**qns-1 – Glutamine-dependent NAD(+) synthetase in Caenorhabditis elegans**

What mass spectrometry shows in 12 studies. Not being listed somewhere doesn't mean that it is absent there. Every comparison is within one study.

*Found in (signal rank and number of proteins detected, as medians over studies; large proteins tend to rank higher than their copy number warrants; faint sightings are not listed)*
embryo  no. 900 of 1900 (1 study)
young adult  no. 1800 of 5400 (1 study)
larva  no. 1700 of 3300 (1 study)
whole animal  no. 2800 of 5500 (2 studies, 2700 to 3000)
whole body  no. 2800 of 5100 (4 studies, 1200 to 3300)
whole organism  no. 3100 of 4900 (2 studies)

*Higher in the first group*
day 5 vs day 1 of adulthood, wild type, in whole adult C. elegans worms: 2.3× (n=4)

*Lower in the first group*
UV-B (60 mJ/cm2, 6 h) vs mock treatment, in whole L1 larvae of Caenorhabditis elegans lin-52(n771) mutants: 1.6× (n=5)